## rpl19 Ribosomal protein L19 in Xenopus tropicalis [Q6AZL5]

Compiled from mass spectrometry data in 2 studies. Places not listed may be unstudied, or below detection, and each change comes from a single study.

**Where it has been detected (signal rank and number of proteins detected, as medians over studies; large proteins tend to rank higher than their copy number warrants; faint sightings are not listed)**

- embryo — no. 380 of 1900 (1 study)
- toe tip — no. 510 of 2300 (1 study)
- toe tip with claw — no. 600 of 2100 (1 study)
- back skin — no. 630 of 2100 (1 study)